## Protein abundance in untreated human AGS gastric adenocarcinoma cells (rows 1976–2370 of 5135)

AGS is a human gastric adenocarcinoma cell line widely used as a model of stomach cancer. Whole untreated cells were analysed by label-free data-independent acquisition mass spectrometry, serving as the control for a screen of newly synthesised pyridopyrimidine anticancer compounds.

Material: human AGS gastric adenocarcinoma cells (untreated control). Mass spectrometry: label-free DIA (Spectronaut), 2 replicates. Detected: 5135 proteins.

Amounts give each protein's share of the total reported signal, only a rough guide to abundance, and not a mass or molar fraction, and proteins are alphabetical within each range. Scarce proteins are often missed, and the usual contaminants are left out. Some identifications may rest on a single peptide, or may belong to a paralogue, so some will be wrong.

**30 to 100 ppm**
AACS; AASDHPPT; ABHD16A; ACAD9; ACSL1; ADISSP; AGK; AIFM2; AIP; AKT1S1; ALDH1B1; ALDH4A1; ALG1; AP1S1; AP1S3; AP2A2; APP; ARFGAP2.
ARFGEF1; ARGLU1; ARHGAP17; ARHGEF16; ARHGEF2; ARL2; ARL3; ASCC2; ASCC3; ATG7; ATL2; ATP13A1; ATP2B4; ATP6V1B1; ATP6V1C1; ATP6V1E1; BAG6; BOLA1.
BRI3BP; C1D; C8orf33; CAMK2D; CARM1; CARS2; CASP7; CCDC47; CCDC86; CCDC90B; CCNK; CCS; CD2BP2; CD46; CDC123; CDK5RAP3; CDKN2AIPNL; CEACAM1.
CEP170B; CFAP20; CFL2; CHMP2B; CHMP4A; CHP1; CLIP1; CLNS1A; COX7C; CPD; CPSF1; CPSF3; CRK; CRTAP; CSK; CSTF1; CSTF3; CUL2.
CYB5R1; CZIB; DBT; DCK; DCTD; DCTN1; DCTPP1; DDB2; DDRGK1; DDX39A; DDX56; DECR1; DERL1; DHCR7; DHRS1; DHRS4; DHX38; DNAJA3.
DNAJC9; DPM3; DRG2; DSG2; EEA1; EIF4EBP1; EIF4EBP2; EMC2; EMC6; ENAH; EPS8L3; ERGIC1; ERGIC3; EXOSC6; FAF2; FAHD1; FAR1; FDFT1.
FIP1L1; FUNDC2; GALC; GAPVD1; GAR1; GATD3; GBE1; GLB1; GLYR1; GMPPA; GOLGB1; GOLM1; GPC1; GSK3A; GSK3B; GTF2F1; GUK1; HAGH.
HBS1L; HDAC10; HDHD5; HGH1; HIBADH; HIP1R; HNRNPAB; HSPA14; HSPG2; HYPK; IBA57; IER3IP1; IFIT1; IFIT3; IMPA1; INPP5E; IQGAP3; IRGQ.
ITPA; ITPR1; IWS1; KIF21A; KIF2A; KIFBP; KLF10; KYAT3; LAMB3; LANCL1; LMAN1; LRBA; LSM1; LSM14A; LSS; LUC7L; LYPLA1; LYPLAL1.
M6PR; MACF1; MAD2L1; MAN1B1; MAP3K1; MARCKSL1; MARK3; MBNL2; MCFD2; MEAK7; MELTF; MICOS10; MIEN1; MMP24; MRPL14; MRPL15; MRPL16; MRPL18.
MRPL21; MRPL38; MRPL4; MRPL41; MRPL44; MRPL46; MRPL47; MRPS17; MRPS23; MRPS31; MRPS34; MRPS7; MSH2; MTCH1; MTCH2; MYADM; NAA10; NAA25.
NAPRT; NCOA5; NDRG3; NDUFA8; NDUFAB1; NDUFAF2; NDUFB1; NDUFB11; NDUFB4; NDUFB5; NDUFS7; NDUFV2; NEMF; NIFK; NLN; NOL7; NOP16; NOSIP.
NSDHL; NUBP1; NUFIP2; NUP153; NUP37; NUP54; NUP58; NUP62; NUP98; NXF1; OAS1; OASL; OGA; OPA3; OSBPL3; OSGEP; OXCT1; P4HA2.
PAIP1; PAK1IP1; PAK4; PAPOLA; PARN; PCYT2; PFKFB2; PI4KA; PIGK; PIN1; PIN4; PKN2; PLB1; PLP2; PLXNB2; PMPCA; PNKP; POLE3.
POLR1E; POLR2A; POLR2B; POLR2I; PON2; PPAT; PPCS; PPIF; PPIG; PPP2CA; PPP2R5E; PPP4R3A; PQBP1; PRKACA; PRKCI; PRP4K; PRPF3; PRPSAP2.
PRR15; PSIP1; PSMB8; PSMF1; PTGR1; PTPN23; PUM1; PURA; PWP2; PXN; PYCR2; RAB13; RAB3GAP1; RAB9A; RAD21; RAD23A; RBM26; RBM42.
RFC3; RIGI; RIOX1; RIPK1; RNASET2; RNF114; RNF20; RNMT; RPP30; RPP38; RPP40; RPS6KA4; RRP1; RTKN; SACM1L; SAP30BP; SART3; SDCBP.
SDCBP2; SEC61G; SEC63; SELENOT; SERPINB8; SERPING1; SH3BGRL2; SH3BP4; SLC16A1; SLC25A22; SLC35B2; SLTM; SMARCA4; SMC1A; SMC4; SMU1; SNAPIN; SNX27.
SNX5; SOD2; SP100; SPAG9; SPATS2L; SPINT1; SPRYD4; SPTB; SRP72; SRRM1; SSR3; ST3GAL1; STAU2; STRN3; STUB1; STX7; SUMF2; TBC1D4.
TBK1; TBL1XR1; TDRD7; TIAL1; TIMM23; TM9SF1; TMED7; TMEM43; TMEM63A; TMX3; TNS3; TOLLIP; TOR1AIP2; TP53BP1; TRAM1; TRAPPC4; TSG101; TSR1.
TSTD1; TTC4; TUBB1; TXN2; UBE2C; UBE2Z; UBFD1; UBLCP1; UBQLN1; UBTF; UBXN1; UNC13D; USP15; UTP15; VAC14; VAMP7; VPS28; VRK1.
WASF2; WBP11; WDR11; WDR3; WDR43; WDR5; WRNIP1; XPOT; YME1L1; YTHDF3; ZC3H11A; ZFR; ZMPSTE24; ZNF75CP; ZNRD2; ZPR1; ZRANB2.